cg17026 – Inositol-1-monophosphatase, Drosophila melanogaster

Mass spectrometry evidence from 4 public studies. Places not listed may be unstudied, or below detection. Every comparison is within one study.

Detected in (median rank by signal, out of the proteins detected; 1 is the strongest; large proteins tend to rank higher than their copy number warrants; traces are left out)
head  rank 2500 of 5100 (2 studies, 1900 to 3000)
prepupa  rank 3200 of 6900 (1 study)

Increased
POLγ exonuclease-deficient mtDNA mutator vs tamas wild-type control — fat body of third instar Drosophila melanogaster larvae — 10x (n=4)

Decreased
POLγ exonuclease-deficient mtDNA mutator vs tamas wild-type control — whole third instar Drosophila melanogaster larvae — 1.6x (n=4)